Protein content of mouse prefrontal cortex after PBS injection [1-398 of 4785]

Mice of both sexes received bilateral stereotaxic injections of PBS at several depths in the medial prefrontal cortex, and 1 mm punches of prefrontal cortex were taken 72 hours later. These animals are the vehicle controls in a study testing lipid nanoparticles that deliver microRNA-137, a schizophrenia-linked microRNA whose targets include many synaptic proteins. Proteins were measured by tandem mass tag labelling.

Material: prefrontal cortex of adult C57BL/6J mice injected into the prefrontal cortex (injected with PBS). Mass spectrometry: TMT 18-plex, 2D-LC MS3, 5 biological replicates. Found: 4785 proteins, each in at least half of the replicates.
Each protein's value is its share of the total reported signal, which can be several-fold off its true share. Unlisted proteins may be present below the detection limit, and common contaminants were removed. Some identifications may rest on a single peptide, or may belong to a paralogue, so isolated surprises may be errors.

• Sptan1 – Spectrin alpha chain, non-erythrocytic 1: 13000 ppm
• Gapdh – Glyceraldehyde-3-phosphate dehydrogenase: 9800 ppm
• Sptbn1 – Spectrin beta chain, non-erythrocytic 1: 9500 ppm
• Cltc – Clathrin heavy chain 1: 9400 ppm
• Atp5f1a – ATP synthase F(1) complex subunit alpha, mitochondrial: 8400 ppm
• Tuba1b – Tubulin alpha-1B chain: 7900 ppm
• Dync1h1 – Cytoplasmic dynein 1 heavy chain 1: 7400 ppm
• Pkm – Pyruvate kinase PKM: 6900 ppm
• Atp1a3 – Sodium/potassium-transporting ATPase subunit alpha-3: 6600 ppm
• Ckb – Creatine kinase B-type: 6500 ppm
• Map2 – Microtubule-associated protein 2: 6300 ppm
• Eno1 – Alpha-enolase: 6100 ppm
• Stxbp1 – Syntaxin-binding protein 1: 5900 ppm
• Hspa8 – Heat shock cognate 71 kDa protein: 5600 ppm
• Atp5f1b – ATP synthase F(1) complex catalytic subunit beta, mitochondrial: 5600 ppm
• Syn1 – Synapsin-1: 5200 ppm
• Vdac1 – Non-selective voltage-gated ion channel VDAC1: 4800 ppm
• Hk1 – Hexokinase-1: 4700 ppm
• Aldoa – Fructose-bisphosphate aldolase A: 4600 ppm
• Mdh2 – Malate dehydrogenase, mitochondrial: 4400 ppm
• Map1a – Microtubule-associated protein 1A: 4400 ppm
• Dpysl2 – Dihydropyrimidinase-related protein 2: 4300 ppm
• Aco2 – Aconitate hydratase, mitochondrial: 4300 ppm
• Cnp – 2',3'-cyclic-nucleotide 3'-phosphodiesterase: 4100 ppm
• Nsf – Vesicle-fusing ATPase: 3900 ppm
• Ncam1 – Neural cell adhesion molecule 1: 3900 ppm
• Sptbn2 – Spectrin beta chain: 3900 ppm
• Actb – Actin, cytoplasmic 1: 3900 ppm
• Gnao1 – Guanine nucleotide-binding protein G(o) subunit alpha: 3900 ppm
• Pgk1 – Phosphoglycerate kinase 1: 3700 ppm
• Atp6v1a – V-type proton ATPase catalytic subunit A: 3600 ppm
• Eno2 – Gamma-enolase: 3500 ppm
• Got2 – Aspartate aminotransferase, mitochondrial: 3400 ppm
• Map1b – Microtubule-associated protein 1B: 3400 ppm
• Slc25a4 – ADP/ATP translocase 1: 3300 ppm
• Hspd1 – 60 kDa heat shock protein, mitochondrial: 3300 ppm
• Camk2a – Calcium/calmodulin-dependent protein kinase type II subunit alpha: 3300 ppm
• Syt1 – Synaptotagmin-1: 3200 ppm
• Vdac2 – Non-selective voltage-gated ion channel VDAC2: 3200 ppm
• Tubb2a – Tubulin beta-2A chain: 3100 ppm
• Dnm1 – Dynamin-1: 3100 ppm
• Ppia – Peptidyl-prolyl cis-trans isomerase A: 3000 ppm
• Vcp – Transitional endoplasmic reticulum ATPase: 3000 ppm
• Ywhaz – 14-3-3 protein zeta/delta: 2900 ppm
• Basp1 – Brain acid soluble protein 1: 2800 ppm
• Ywhae – 14-3-3 protein epsilon: 2800 ppm
• Vsnl1 – Visinin-like protein 1: 2700 ppm
• Plec – Plectin: 2700 ppm
• Atp1a1 – Sodium/potassium-transporting ATPase subunit alpha-1: 2700 ppm
• Atp1b1 – Sodium/potassium-transporting ATPase subunit beta-1: 2600 ppm
• Gdi1 – Rab GDP dissociation inhibitor alpha: 2600 ppm
• Myh10 – Myosin-10: 2600 ppm
• Cntn1 – Contactin-1: 2600 ppm
• Gpm6a – Neuronal membrane glycoprotein M6-a: 2600 ppm
• Ldha – L-lactate dehydrogenase A chain: 2600 ppm
• Glud1 – Glutamate dehydrogenase 1, mitochondrial: 2500 ppm
• Cfl1 – Cofilin-1: 2500 ppm
• Syp – Synaptophysin: 2500 ppm
• Tubb4a – Tubulin beta-4A chain: 2400 ppm
• Map6 – Microtubule-associated protein 6: 2400 ppm
• Crmp1 – Dihydropyrimidinase-related protein 1: 2400 ppm
• Mdh1 – Malate dehydrogenase, cytoplasmic: 2300 ppm
• Mbp – Myelin basic protein: 2300 ppm
• Syn2 – Synapsin-2: 2300 ppm
• Tpi1 – Triosephosphate isomerase: 2300 ppm
• Hsp90aa1 – Heat shock protein HSP 90-alpha: 2200 ppm
• Hspa5 – Endoplasmic reticulum chaperone BiP: 2100 ppm
• Stx1b – Syntaxin-1B: 2100 ppm
• Myo5a – Unconventional myosin-Va: 2100 ppm
• Ndufs1 – NADH-ubiquinone oxidoreductase 75 kDa subunit, mitochondrial: 2100 ppm
• Rab3a – Ras-related protein Rab-3A: 2100 ppm
• Sncb – Beta-synuclein: 2100 ppm
• Ank2 – Ankyrin-2: 2000 ppm
• Atp6v1b2 – V-type proton ATPase subunit B, brain isoform: 2000 ppm
• Atp6v1c1 – V-type proton ATPase subunit C 1: 2000 ppm
• Pygb – Glycogen phosphorylase, brain form: 2000 ppm
• Uqcrc1 – Cytochrome b-c1 complex subunit 1, mitochondrial: 1900 ppm
• Dld – Dihydrolipoyl dehydrogenase, mitochondrial: 1900 ppm
• Atp6v1e1 – V-type proton ATPase subunit E 1: 1900 ppm
• Atp2a2 – Sarcoplasmic/endoplasmic reticulum calcium ATPase 2: 1900 ppm
• Sh3gl2 – Endophilin-A1: 1900 ppm
• Tubb5 – Tubulin beta-5 chain: 1900 ppm
• Plp1 – Myelin proteolipid protein: 1900 ppm
• Hsph1 – Heat shock protein 105 kDa: 1900 ppm
• Gpi – Glucose-6-phosphate isomerase: 1900 ppm
• Stip1 – Stress-induced-phosphoprotein 1: 1900 ppm
• Uba1 – Ubiquitin-like modifier-activating enzyme 1: 1900 ppm
• Wdr1 – WD repeat-containing protein 1: 1800 ppm
• Immt – MICOS complex subunit Mic60: 1800 ppm
• Slc25a5 – ADP/ATP translocase 2: 1800 ppm
• Synj1 – Synaptojanin-1: 1800 ppm
• Glul – Glutamine synthetase: 1800 ppm
• Uqcrc2 – Cytochrome b-c1 complex subunit 2, mitochondrial: 1800 ppm
• Got1 – Aspartate aminotransferase, cytoplasmic: 1800 ppm
• Atp1a2 – Sodium/potassium-transporting ATPase subunit alpha-2: 1800 ppm
• Pdhb – Pyruvate dehydrogenase E1 component subunit beta, mitochondrial: 1800 ppm
• H4c1 – Histone H4: 1800 ppm
• Eef2 – Elongation factor 2: 1700 ppm
• Ywhah – 14-3-3 protein eta: 1700 ppm
• Ldhb – L-lactate dehydrogenase B chain: 1700 ppm
• Stx1a – Syntaxin-1A: 1700 ppm
• Hspa4 – Heat shock 70 kDa protein 4: 1700 ppm
• Septin5 – Septin-5: 1700 ppm
• Pgam1 – Phosphoglycerate mutase 1: 1700 ppm
• Stmn1 – Stathmin: 1700 ppm
• Calm1 – Calmodulin-1: 1700 ppm
• Ap2b1 – AP-2 complex subunit beta: 1700 ppm
• Actn1 – Alpha-actinin-1: 1700 ppm
• Pacsin1 – Protein kinase C and casein kinase substrate in neurons protein 1: 1600 ppm
• Pfkm – ATP-dependent 6-phosphofructokinase, muscle type: 1600 ppm
• Septin7 – Septin-7: 1600 ppm
• Idh3a – Isocitrate dehydrogenase [NAD] subunit alpha, mitochondrial: 1600 ppm
• Ap2a1 – AP-2 complex subunit alpha-1: 1600 ppm
• Cs – Citrate synthase, mitochondrial: 1600 ppm
• Cct8 – T-complex protein 1 subunit theta: 1600 ppm
• Uchl1 – Ubiquitin carboxyl-terminal hydrolase isozyme L1: 1600 ppm
• Pebp1 – Phosphatidylethanolamine-binding protein 1: 1600 ppm
• Ppp2r1a – Serine/threonine-protein phosphatase 2A 65 kDa regulatory subunit A alpha isoform: 1600 ppm
• Slc1a2 – Excitatory amino acid transporter 2: 1600 ppm
• Atp5f1c – ATP synthase F(1) complex subunit gamma, mitochondrial: 1600 ppm
• Oxct1 – Succinyl-CoA:3-ketoacid coenzyme A transferase 1, mitochondrial: 1500 ppm
• Hsp90ab1 – Heat shock protein HSP 90-beta: 1500 ppm
• Mapt – Microtubule-associated protein tau: 1500 ppm
• Gap43 – Neuromodulin: 1500 ppm
• Myh9 – Myosin-9: 1500 ppm
• Napb – Beta-soluble NSF attachment protein: 1500 ppm
• Gda – Guanine deaminase: 1500 ppm
• Tnr – Tenascin-R: 1500 ppm
• Atp6v0a1 – V-type proton ATPase 116 kDa subunit a 1: 1500 ppm
• Dmxl2 – DmX-like protein 2: 1500 ppm
• Epb41l3 – Band 4.1-like protein 3: 1400 ppm
• Prdx5 – Peroxiredoxin-5, mitochondrial: 1400 ppm
• Ap2a2 – AP-2 complex subunit alpha-2: 1400 ppm
• Tuba4a – Tubulin alpha-4A chain: 1400 ppm
• Ywhag – 14-3-3 protein gamma: 1400 ppm
• Rps27a – Ubiquitin-ribosomal protein eS31 fusion protein: 1400 ppm
• Tufm – Elongation factor Tu, mitochondrial: 1400 ppm
• Sod1 – Superoxide dismutase [Cu-Zn]: 1400 ppm
• Aldoc – Fructose-bisphosphate aldolase C: 1400 ppm
• Pdia3 – Protein disulfide-isomerase A3: 1400 ppm
• Bsn – Protein bassoon: 1400 ppm
• Opa1 – Dynamin-like GTPase OPA1, mitochondrial: 1400 ppm
• Ckmt1 – Creatine kinase U-type, mitochondrial: 1400 ppm
• Prdx1 – Peroxiredoxin-1: 1400 ppm
• Acat1 – Acetyl-CoA acetyltransferase, mitochondrial: 1400 ppm
• Slc25a12 – Electrogenic aspartate/glutamate antiporter SLC25A12, mitochondrial: 1400 ppm
• Calr – Calreticulin: 1400 ppm
• Slc25a3 – Solute carrier family 25 member 3: 1400 ppm
• Atp2b2 – Plasma membrane calcium-transporting ATPase 2: 1400 ppm
• Sv2b – Synaptic vesicle glycoprotein 2B: 1400 ppm
• Nckap1 – Nck-associated protein 1: 1400 ppm
• Canx – Calnexin: 1300 ppm
• Rtn1 – Reticulon-1: 1300 ppm
• Snap91 – Clathrin coat assembly protein AP180: 1300 ppm
• Actc1 – Actin, alpha cardiac muscle 1: 1300 ppm
• Hnrnpu – Heterogeneous nuclear ribonucleoprotein U: 1300 ppm
• Gls – Glutaminase kidney isoform, mitochondrial: 1300 ppm
• Arf3 – ADP-ribosylation factor 3: 1300 ppm
• Nefl – Neurofilament light polypeptide: 1300 ppm
• Pgm2l1 – Glucose 1,6-bisphosphate synthase: 1300 ppm
• Atp6v0d1 – V-type proton ATPase subunit d 1: 1200 ppm
• Hspa9 – Stress-70 protein, mitochondrial: 1200 ppm
• Tomm70 – Mitochondrial import receptor subunit TOM70: 1200 ppm
• Psd3 – PH and SEC7 domain-containing protein 3: 1200 ppm
• Dlat – Dihydrolipoyllysine-residue acetyltransferase component of pyruvate dehydrogenase complex, mitochondrial: 1200 ppm
• Ap2m1 – AP-2 complex subunit mu: 1200 ppm
• Tkt – Transketolase: 1200 ppm
• Sdha – Succinate dehydrogenase [ubiquinone] flavoprotein subunit, mitochondrial: 1200 ppm
• Cand1 – Cullin-associated NEDD8-dissociated protein 1: 1200 ppm
• Plcb1 – 1-phosphatidylinositol 4,5-bisphosphate phosphodiesterase beta-1: 1200 ppm
• Npepps – Puromycin-sensitive aminopeptidase: 1200 ppm
• Sucla2 – Succinate--CoA ligase [ADP-forming] subunit beta, mitochondrial: 1200 ppm
• Dstn – Destrin: 1200 ppm
• Abat – 4-aminobutyrate aminotransferase, mitochondrial: 1200 ppm
• Actr2 – Actin-related protein 2: 1200 ppm
• Snca – Alpha-synuclein: 1200 ppm
• Snap25 – Synaptosomal-associated protein 25: 1200 ppm
• Pdha1 – Pyruvate dehydrogenase E1 component subunit alpha, somatic form, mitochondrial: 1200 ppm
• Crym – Ketimine reductase mu-crystallin: 1200 ppm
• Cct3 – T-complex protein 1 subunit gamma: 1200 ppm
• Bin1 – Myc box-dependent-interacting protein 1: 1100 ppm
• Fasn – Fatty acid synthase: 1100 ppm
• Prdx6 – Peroxiredoxin-6: 1100 ppm
• Pfn1 – Profilin-1: 1100 ppm
• Gpd2 – Glycerol-3-phosphate dehydrogenase, mitochondrial: 1100 ppm
• Dnm1l – Dynamin-1-like protein: 1100 ppm
• Pfkp – ATP-dependent 6-phosphofructokinase, platelet type: 1100 ppm
• Rap1gds1 – Rap1 GTPase-GDP dissociation stimulator 1: 1100 ppm
• Dpysl5 – Dihydropyrimidinase-related protein 5: 1100 ppm
• Atp6v1h – V-type proton ATPase subunit H: 1100 ppm
• Tagln3 – Transgelin-3: 1100 ppm
• Hspa12a – Heat shock 70 kDa protein 12A: 1100 ppm
• Rab7a – Ras-related protein Rab-7a: 1100 ppm
• Fh – Fumarate hydratase, mitochondrial: 1100 ppm
• Nefm – Neurofilament medium polypeptide: 1100 ppm
• Pclo – Protein piccolo: 1100 ppm
• Cadps – Calcium-dependent secretion activator 1: 1100 ppm
• Napg – Gamma-soluble NSF attachment protein: 1100 ppm
• Acot7 – Cytosolic acyl coenzyme A thioester hydrolase: 1100 ppm
• Eef1a2 – Elongation factor 1-alpha 2: 1100 ppm
• Atp5pd – ATP synthase peripheral stalk subunit d, mitochondrial: 1000 ppm
• Cltb – Clathrin light chain B: 1000 ppm
• Anp32a – Acidic leucine-rich nuclear phosphoprotein 32 family member A: 1000 ppm
• Cct2 – T-complex protein 1 subunit beta: 1000 ppm
• Efhd2 – EF-hand domain-containing protein D2: 1000 ppm
• Phb1 – Prohibitin 1: 1000 ppm
• Atp2b1 – Plasma membrane calcium-transporting ATPase 1: 1000 ppm
• Actn4 – Alpha-actinin-4: 1000 ppm
• Mtco2 – Cytochrome c oxidase subunit 2: 1000 ppm
• Rtn3 – Reticulon-3: 1000 ppm
• Add2 – Beta-adducin: 1000 ppm
• Ncdn – Neurochondrin: 1000 ppm
• Eif5a – Eukaryotic translation initiation factor 5A-1: 1000 ppm
• Gdi2 – Rab GDP dissociation inhibitor beta: 990 ppm
• Gprin1 – G protein-regulated inducer of neurite outgrowth 1: 990 ppm
• Ndufs2 – NADH dehydrogenase [ubiquinone] iron-sulfur protein 2, mitochondrial: 990 ppm
• Coro1a – Coronin-1A: 980 ppm
• Srcin1 – SRC kinase signaling inhibitor 1: 980 ppm
• Dlg2 – Disks large homolog 2: 970 ppm
• Idh3b – Isocitrate dehydrogenase: 970 ppm
• Nfasc – Neurofascin: 970 ppm
• Hnrnpa2b1 – Heterogeneous nuclear ribonucleoproteins A2/B1: 960 ppm
• Atp5pb – ATP synthase peripheral stalk subunit b, mitochondrial: 960 ppm
• Gfap – Glial fibrillary acidic protein: 960 ppm
• Ppp3ca – Protein phosphatase 3 catalytic subunit alpha: 960 ppm
• Cct5 – T-complex protein 1 subunit epsilon: 950 ppm
• Slc1a3 – Excitatory amino acid transporter 1: 950 ppm
• Rps3 – Small ribosomal subunit protein uS3: 950 ppm
• H2bc7 – Histone H2B type 1-F/J/L: 950 ppm
• Usp5 – Ubiquitin carboxyl-terminal hydrolase 5: 940 ppm
• Ywhaq – 14-3-3 protein theta: 940 ppm
• Syngap1 – Ras/Rap GTPase-activating protein SynGAP: 930 ppm
• Slc3a2 – Amino acid transporter heavy chain SLC3A2: 920 ppm
• Hspa4l – Heat shock 70 kDa protein 4L: 920 ppm
• Prdx2 – Peroxiredoxin-2: 910 ppm
• Txn – Thioredoxin: 900 ppm
• Eef1a1 – Elongation factor 1-alpha 1: 900 ppm
• Atp5po – ATP synthase peripheral stalk subunit OSCP, mitochondrial: 890 ppm
• Tf – Serotransferrin: 890 ppm
• Amph – Amphiphysin: 890 ppm
• Lmna – Prelamin-A/C: 890 ppm
• Taldo1 – Transaldolase: 890 ppm
• Cdc42 – Cell division control protein 42 homolog: 880 ppm
• Prkcg – Protein kinase C gamma type: 880 ppm
• Gria2 – Glutamate receptor 2: 880 ppm
• Ogdh – 2-oxoglutarate dehydrogenase complex component E1: 870 ppm
• Actr3 – Actin-related protein 3: 870 ppm
• Acly – ATP-citrate synthase: 870 ppm
• Epb41l1 – Band 4.1-like protein 1: 860 ppm
• Ak1 – Adenylate kinase isoenzyme 1: 860 ppm
• Camkv – CaM kinase-like vesicle-associated protein: 860 ppm
• Ndufc2 – NADH dehydrogenase [ubiquinone] 1 subunit C2: 850 ppm
• Rtn4 – Reticulon-4: 850 ppm
• Slc25a22 – Mitochondrial glutamate carrier 1: 850 ppm
• Ndrg2 – Protein NDRG2: 840 ppm
• Aldh5a1 – Succinate-semialdehyde dehydrogenase, mitochondrial: 840 ppm
• Cct6a – T-complex protein 1 subunit zeta: 830 ppm
• Arhgdia – Rho GDP-dissociation inhibitor 1: 830 ppm
• Capzb – F-actin-capping protein subunit beta: 830 ppm
• Hnrnpl – Heterogeneous nuclear ribonucleoprotein L: 830 ppm
• Macf1 – Microtubule-actin cross-linking factor 1, isoforms 1/2/3/4: 830 ppm
• Rpl7a – Large ribosomal subunit protein eL8: 820 ppm
• Vdac3 – Non-selective voltage-gated ion channel VDAC3: 820 ppm
• Ctnna2 – Catenin alpha-2: 820 ppm
• Phb2 – Prohibitin-2: 820 ppm
• Nipsnap2 – Protein NipSnap homolog 2: 810 ppm
• Dpysl4 – Dihydropyrimidinase-related protein 4: 810 ppm
• Ap2s1 – AP-2 complex subunit sigma: 810 ppm
• Ddah1 – N(G),N(G)-dimethylarginine dimethylaminohydrolase 1: 810 ppm
• Vps35 – Vacuolar protein sorting-associated protein 35: 800 ppm
• Pgm1 – Phosphoglucomutase-1: 800 ppm
• Hsp90b1 – Endoplasmin: 800 ppm
• Rab14 – Ras-related protein Rab-14: 800 ppm
• Itpr1 – Inositol 1,4,5-trisphosphate-gated calcium channel ITPR1: 800 ppm
• Dpysl3 – Dihydropyrimidinase-related protein 3: 800 ppm
• Hpcal4 – Hippocalcin-like protein 4: 790 ppm
• Aldh1l1 – Cytosolic 10-formyltetrahydrofolate dehydrogenase: 790 ppm
• Camk2b – Calcium/calmodulin-dependent protein kinase type II subunit beta: 790 ppm
• Lsamp – Limbic system-associated membrane protein: 790 ppm
• Capza2 – F-actin-capping protein subunit alpha-2: 780 ppm
• Nptn – Neuroplastin: 780 ppm
• Baiap2 – BAR/IMD domain-containing adapter protein 2: 780 ppm
• Cmip – C-Maf-inducing protein: 780 ppm
• Oxr1 – Oxidation resistance protein 1: 780 ppm
• Slc8a2 – Sodium/calcium exchanger 2: 770 ppm
• Sirpa – Tyrosine-protein phosphatase non-receptor type substrate 1: 760 ppm
• Rph3a – Rabphilin-3A: 760 ppm
• Mapk1 – Mitogen-activated protein kinase 1: 760 ppm
• Dclk1 – Serine/threonine-protein kinase DCLK1: 760 ppm
• Ptprz1 – Receptor-type tyrosine-protein phosphatase zeta: 750 ppm
• Ppp3r1 – Calcineurin subunit B type 1: 750 ppm
• Rab3c – Ras-related protein Rab-3C: 750 ppm
• Cap2 – Adenylyl cyclase-associated protein 2: 750 ppm
• Dlg4 – Disks large homolog 4: 750 ppm
• Ahcyl1 – S-adenosylhomocysteine hydrolase-like protein 1: 750 ppm
• Park7 – Parkinson disease protein 7 homolog: 750 ppm
• Ndufv1 – NADH dehydrogenase [ubiquinone] flavoprotein 1, mitochondrial: 740 ppm
• Pfkl – ATP-dependent 6-phosphofructokinase, liver type: 740 ppm
• Slc17a7 – Vesicular glutamate transporter 1: 740 ppm
• Alcam – CD166 antigen: 730 ppm
• Ctsd – Cathepsin D: 730 ppm
• Cyfip2 – Cytoplasmic FMR1-interacting protein 2: 730 ppm
• Dbn1 – Drebrin: 720 ppm
• Ntm – Neurotrimin: 720 ppm
• Pura – Transcriptional activator protein Pur-alpha: 720 ppm
• Ina – Alpha-internexin: 720 ppm
• Anxa6 – Annexin A6: 710 ppm
• Septin3 – Neuronal-specific septin-3: 710 ppm
• Rab11b – Ras-related protein Rab-11B: 710 ppm
• Homer1 – Homer protein homolog 1: 710 ppm
• Idh3g – Isocitrate dehydrogenase [NAD] subunit gamma 1, mitochondrial: 710 ppm
• Qdpr – Dihydropteridine reductase: 700 ppm
• Ap3d1 – AP-3 complex subunit delta-1: 700 ppm
• Ndufa4 – Cytochrome c oxidase subunit NDUFA4: 700 ppm
• Eef1b – Elongation factor 1-beta: 700 ppm
• Aak1 – AP2-associated protein kinase 1: 700 ppm
• Scrn1 – Secernin-1: 700 ppm
• Hnrnpul2 – Heterogeneous nuclear ribonucleoprotein U-like protein 2: 700 ppm
• Wdr7 – WD repeat-containing protein 7: 700 ppm
• Lgi1 – Leucine-rich glioma-inactivated protein 1: 690 ppm
• Letm1 – Mitochondrial proton/calcium exchanger protein: 690 ppm
• Ca2 – Carbonic anhydrase 2: 690 ppm
• Ncl – Nucleolin: 690 ppm
• Rack1 – Small ribosomal subunit protein RACK1: 680 ppm
• Ywhab – 14-3-3 protein beta/alpha: 680 ppm
• Calb1 – Calbindin: 680 ppm
• Fabp5 – Fatty acid-binding protein 5: 680 ppm
• Thy1 – Thy-1 membrane glycoprotein: 680 ppm
• Tubb3 – Tubulin beta-3 chain: 680 ppm
• Ppa1 – Inorganic pyrophosphatase: 680 ppm
• Hadha – Trifunctional enzyme subunit alpha, mitochondrial: 680 ppm
• Ckap5 – Cytoskeleton-associated protein 5: 670 ppm
• Coro1c – Coronin-1C: 670 ppm
• Nudc – Nuclear migration protein nudC: 670 ppm
• Fscn1 – Fascin: 670 ppm
• Map2k1 – Dual specificity mitogen-activated protein kinase kinase 1: 670 ppm
• Rps2 – Small ribosomal subunit protein uS5: 670 ppm
• Hint1 – Adenosine 5'-monophosphoramidase HINT1: 660 ppm
• Palm – Paralemmin-1: 660 ppm
• Tln2 – Talin-2: 660 ppm
• Ppid – Peptidyl-prolyl cis-trans isomerase D: 650 ppm
• Opcml – Opioid-binding protein/cell adhesion molecule-like: 650 ppm
• Lancl2 – LanC-like protein 2: 650 ppm
• Arpc2 – Actin-related protein 2/3 complex subunit 2: 650 ppm
• Mpp2 – MAGUK p55 subfamily member 2: 650 ppm
• Phyhip – Phytanoyl-CoA hydroxylase-interacting protein: 640 ppm
• Psmd2 – 26S proteasome non-ATPase regulatory subunit 2: 640 ppm
• Tcp1 – T-complex protein 1 subunit alpha: 640 ppm
• Cct4 – T-complex protein 1 subunit delta: 640 ppm
• Slc12a5 – Solute carrier family 12 member 5: 640 ppm
• Hnrnpm – Heterogeneous nuclear ribonucleoprotein M: 640 ppm
• Lrpprc – Leucine-rich PPR motif-containing protein, mitochondrial: 640 ppm
• Ndufa9 – NADH dehydrogenase [ubiquinone] 1 alpha subcomplex subunit 9, mitochondrial: 630 ppm
• Bcan – Brevican core protein: 630 ppm
• Rab1a – Ras-related protein Rab-1A: 630 ppm
• Sars1 – Serine--tRNA ligase, cytoplasmic: 630 ppm
• C3 – Complement C3: 620 ppm
• Cadm2 – Cell adhesion molecule 2: 620 ppm
• Cbr1 – Carbonyl reductase [NADPH] 1: 620 ppm
• Pls3 – Plastin-3: 620 ppm
• Hspe1 – 10 kDa heat shock protein, mitochondrial: 620 ppm
• Hnrnpk – Heterogeneous nuclear ribonucleoprotein K: 620 ppm
• Prkcb – Protein kinase C beta type: 620 ppm
• Ola1 – Obg-like ATPase 1: 610 ppm
• Dctn1 – Dynactin subunit 1: 610 ppm
• Sdhb – Succinate dehydrogenase [ubiquinone] iron-sulfur subunit, mitochondrial: 610 ppm
• Ndufv2 – NADH dehydrogenase [ubiquinone] flavoprotein 2, mitochondrial: 610 ppm
• Psmd1 – 26S proteasome non-ATPase regulatory subunit 1: 610 ppm
• Rab2a – Ras-related protein Rab-2A: 610 ppm
• Rplp0 – Large ribosomal subunit protein uL10: 610 ppm
• Aars1 – Alanine--tRNA ligase, cytoplasmic: 610 ppm
• Pcmt1 – Protein-L-isoaspartate(D-aspartate) O-methyltransferase: 610 ppm
• Rpsa – Small ribosomal subunit protein uS2: 600 ppm
• Uqcrfs1 – Cytochrome b-c1 complex subunit Rieske, mitochondrial: 600 ppm
• Ube2n – Ubiquitin-conjugating enzyme E2 N: 600 ppm
• Gstp1 – Glutathione S-transferase P 1: 600 ppm
• Cox5b – Cytochrome c oxidase subunit 5B, mitochondrial: 600 ppm
• Psma3 – Proteasome subunit alpha type-3: 600 ppm
• Nme2 – Nucleoside diphosphate kinase B: 590 ppm
• Cct7 – T-complex protein 1 subunit eta: 590 ppm
• Rock2 – Rho-associated protein kinase 2: 590 ppm
• Hyou1 – Hypoxia up-regulated protein 1: 590 ppm
• Atp6v1d – V-type proton ATPase subunit D: 590 ppm
• Ncam2 – Neural cell adhesion molecule 2: 590 ppm
• Cox6c – Cytochrome c oxidase subunit 6C: 580 ppm
• Rps3a – Small ribosomal subunit protein eS1: 580 ppm
• Naca – Nascent polypeptide-associated complex subunit alpha, muscle-specific form: 580 ppm
• Ehd3 – EH domain-containing protein 3: 580 ppm
• Ddb1 – DNA damage-binding protein 1: 580 ppm
• Cisd1 – CDGSH iron-sulfur domain-containing protein 1: 580 ppm
• Mapre3 – Microtubule-associated protein RP/EB family member 3: 580 ppm
• Ap3b2 – AP-3 complex subunit beta-2: 570 ppm
• Sfxn3 – Sideroflexin-3: 570 ppm
• Gstm1 – Glutathione S-transferase Mu 1: 570 ppm
• Fabp3 – Fatty acid-binding protein, heart: 570 ppm
• Ppp2ca – Serine/threonine-protein phosphatase 2A catalytic subunit alpha isoform: 570 ppm
• Uqcrb – Cytochrome b-c1 complex subunit 7: 570 ppm
• Psmd3 – 26S proteasome non-ATPase regulatory subunit 3: 560 ppm

The most abundant proteins are typical of grey matter: spectrins, glycolytic enzymes and ATP synthase subunits, with presynaptic machinery such as Stxbp1, synapsin-1, synaptotagmin-1, Nsf and dynamin-1, and the neuronal kinase Camk2a. The myelin enzyme Cnp reflects oligodendrocytes in the punch. Values are each protein's share of the total reporter-ion intensity, not absolute amounts.